Pseudomonas putida Membrane-bound lytic murein transglycosylase, putative (PP_4798)

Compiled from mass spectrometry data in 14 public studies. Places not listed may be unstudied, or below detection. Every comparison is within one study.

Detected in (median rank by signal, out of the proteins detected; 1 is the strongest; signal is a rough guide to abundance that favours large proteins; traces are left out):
- cultured cells | rank 550 of 2000 (14 studies, middle half 490 to 700)

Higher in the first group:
- isoprenol vs no isoprenol [Pseudomonas putida KT2440 strain HGL0640 cultured in M9 glucose medium]: 1.6× (n=3)

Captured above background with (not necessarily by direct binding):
- PQQ2 probe vs native PQQ [Pseudomonas putida KT2440 cells labeled in situ and enriched on streptavidin]: 2.2× (n=4)